Ift22 (Intraflagellar transport protein 22 homolog), Rattus norvegicus

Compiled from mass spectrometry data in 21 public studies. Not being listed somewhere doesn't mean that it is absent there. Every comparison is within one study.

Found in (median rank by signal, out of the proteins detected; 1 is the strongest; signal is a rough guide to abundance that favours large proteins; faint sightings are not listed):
* testis [#1000 of 3000 (4 studies, 870 to 1500)]
* hippocampus [#3300 of 8000 (3 studies, 3000 to 4800)]
* medial amygdala [#2500 of 4500 (1 study)]
* spinal cord [#3000 of 6200 (3 studies, 2600 to 4300)]
* cerebral cortex [#2400 of 3900 (1 study)]
* neurointermediate lobe of pituitary [#3600 of 7400 (2 studies, 3300 to 3800)]
* spermatids [#3000 of 4200 (1 study)]
* frontal cortex [#3500 of 5800 (2 studies, 2600 to 4300)]
* trigeminal ganglion [#3200 of 4800 (1 study)]
* heart primordium [#4300 of 7200 (1 study)]
* cultured neuronal cells [#4100 of 6300 (1 study)]
* INS-1E cells [#7000 of 10000 (1 study)]

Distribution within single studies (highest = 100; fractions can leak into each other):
* testis 100, brain 15, lung 7, kidney 4
* testis 100, kidney 17, lung 16

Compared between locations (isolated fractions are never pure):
* Rattus norvegicus INS-1E cells | cytoplasm vs total lysate | 3.1x higher (n=3)
* Rattus norvegicus | testis vs liver, both fresh frozen | quantified only in testis frozen (n=4)
* Rattus norvegicus | testis vs kidney | 5.9x higher (n=4)